**Chlorocebus sabaeus ANAPC2 – Anaphase promoting complex subunit 2**

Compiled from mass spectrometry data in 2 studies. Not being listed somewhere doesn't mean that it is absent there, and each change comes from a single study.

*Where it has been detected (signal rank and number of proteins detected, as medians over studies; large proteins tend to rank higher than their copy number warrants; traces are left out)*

* Vero E6 cells (Chlorocebus sabaeus with Severe acute respiratory syndrome coronavirus 2)  #3300 of 6100 (1 study)
* Vero E6 cells  #3400 of 6100 (1 study)
* COS-7 cells  #3800 of 7900 (1 study)